Leucine-rich repeat LGI family member 3 (Lgi3) in Mus musculus

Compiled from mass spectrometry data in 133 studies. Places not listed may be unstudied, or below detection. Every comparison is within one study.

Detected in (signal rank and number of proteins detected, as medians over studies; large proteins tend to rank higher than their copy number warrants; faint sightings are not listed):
  spinal cord [rank 440 of 3300 (6 studies, 300 to 1600)]
  peripheral nerve [rank 480 of 2900 (1 study)]
  ventral tegmental area [rank 820 of 3200 (1 study)]
  thalamus [rank 1100 of 5200 (2 studies, 1000 to 1200)]
  brainstem [rank 1100 of 5000 (2 studies, 270 to 1900)]
  dorsal root ganglion [rank 1500 of 7900 (3 studies, 1100 to 2300)]
  cerebellum [rank 1200 of 4500 (10 studies, middle half 990 to 1500)]
  corpus callosum [rank 1200 of 5100 (2 studies, 960 to 1500)]
  sciatic nerve [rank 1300 of 5500 (6 studies, 720 to 1600)]
  brain [rank 1400 of 5600 (34 studies, middle half 1200 to 1900)]
  midbrain [rank 1400 of 5100 (1 study)]
  frontal cortex [rank 1500 of 5400 (2 studies, 880 to 2200)]
  cerebrospinal fluid [rank 980 of 1900 (3 studies, 980 to 1100)]
  forebrain [rank 2000 of 7600 (1 study)]
  striatum [rank 1800 of 5700 (7 studies, 530 to 2400)]
  ventral mesencephalon [rank 950 of 1500 (1 study)]
  hypothalamus [rank 2200 of 6300 (5 studies, 1200 to 2900)]
  cortex [rank 1900 of 4200 (1 study)]
  cerebral cortex [rank 2500 of 6300 (11 studies, middle half 1900 to 3000)]
  prefrontal cortex [rank 2700 of 5600 (4 studies, 2100 to 3100)]
  hippocampus [rank 2500 of 5000 (24 studies, middle half 2000 to 2900)]
  nucleus accumbens [rank 2700 of 5400 (1 study)]
  astrocytes [rank 3700 of 6200 (1 study)]
  dentate gyrus [rank 3300 of 4700 (1 study)]
  microglia [rank 4800 of 7400 (1 study)]
  lung [rank 5500 of 9100 (2 studies, 5400 to 5600)]

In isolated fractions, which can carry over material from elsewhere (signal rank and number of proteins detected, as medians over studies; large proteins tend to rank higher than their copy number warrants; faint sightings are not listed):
  brain and spinal cord, myelin [rank 120 of 4400 (1 study)]
  brain, myelin [rank 120 of 1000 (3 studies, 110 to 140)]
  spinal cord, insoluble fraction [rank 290 of 3800 (1 study)]
  brain, membranes [rank 740 of 3900 (3 studies, 410 to 780)]
  SCLC cells, extracellular vesicles [rank 580 of 2300 (1 study)]
  striatum, synaptosomes [rank 1700 of 7800 (1 study)]
  cerebral cortex, synaptosomes [rank 2100 of 8100 (1 study)]

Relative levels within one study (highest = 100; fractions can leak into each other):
  brain 100, kidney 8, liver 8
  cerebellum 100, cerebral cortex 39, hippocampus 38
  brain 100, liver 19, kidney 14
  brain 100, lung 8
  dorsal spinal cord 100, sciatic nerve 59, dorsal root ganglion 21, paw skin 4
  tectum 100, cerebellum 69, striatum 57, septum 33, down to olfactory bulb 16

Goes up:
  Lamp2a knockout vs wild type, in cortex and hippocampus of mouse brain: 2.4-fold (n=3)
  4 weeks vs 1 week of age, in brain of C57BL/6J mice: 14-fold (n=9)
  3 months vs 1 month old, wild type, in crude synaptic vesicle fraction from brains of mice: 1.8-fold (n=3)
  14-week-old vs 4-week-old females, in sciatic nerve of C57BL/6J mice: 1.6-fold (n=3)

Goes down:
  lysolecithin lesion at 7 dpi vs no injection, in corpus callosum of mice: 1.5-fold (n=4)
  lysolecithin lesion at 14 dpi vs no injection, in corpus callosum of mice: 1.8-fold (n=5)
  spared nerve injury vs sham surgery, 14 days after, in sciatic nerve of 4-week-old male mice: 2.3-fold (n=6)

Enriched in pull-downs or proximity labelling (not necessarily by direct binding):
  astrocyte TurboID endfoot pull-down vs tdTomato control pull-down, both PBS-injected, in streptavidin pull-downs of biotinylated proteins from isolated cortical blood vessels of adult mice with astrocyte-specific AAV expression: quantified only in TurboID PBS (n=3)
  astrocyte TurboID endfoot pull-down vs tdTomato control pull-down, both LPS-injected, in streptavidin pull-downs of biotinylated proteins from isolated cortical blood vessels of adult mice with astrocyte-specific AAV expression: quantified only in TurboID LPS (n=3)
  anti-RBM5 mouse antibody pull-down vs no-antibody control, wild type, in brain tissue of wild-type and R6/2 Huntington's disease model mice, co-immunoprecipitation: 3.9-fold (n=4)
  anti-RBM5 rabbit antibody pull-down vs no-antibody control, wild type, in brain tissue of wild-type and R6/2 Huntington's disease model mice, co-immunoprecipitation: 4.5-fold (n=4)
  photosensitizer compound 2 vs control compound, in cerebellum homogenates of 5-week-old mice: 11-fold (n=3)

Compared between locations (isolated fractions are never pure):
  isolated brain endothelial cells vs full brain tissue, in Mus musculus: 53-fold lower (n=4)
  cerebellum vs hippocampus, males, in Mus musculus synaptic membranes: 6.2-fold higher (n=4)
  cerebellum vs frontal cortex, in Mus musculus: 2.2-fold higher (n=8)
  dorsal spinal cord vs dorsal root ganglia, in Mus musculus: 4.7-fold higher (n=6)
  kidney vs brain, in Mus musculus: 12-fold lower (n=2)
  kidney vs brain, in Mus musculus: 7.1-fold lower (n=2)
  liver vs brain, in Mus musculus: 13-fold lower (n=2)
  liver vs brain, in Mus musculus: 5.4-fold lower (n=2)